**PE O-16:1_24:4**

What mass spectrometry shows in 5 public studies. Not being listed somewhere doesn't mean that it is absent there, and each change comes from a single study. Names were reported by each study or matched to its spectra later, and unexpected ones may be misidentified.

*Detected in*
* tongue (Homo sapiens); 1 study
* testis (Mus musculus); 1 study
* lung airways (Mus musculus); 1 study
* lung (Mus musculus); 1 study
* lung (Mus musculus with Mycobacterium tuberculosis); 1 study
* liver (Mus musculus); 1 study

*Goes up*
* testis of 8-10 week old male C57BL/6J mice; Fads2 knockout vs wild type: 1.8x (n=3)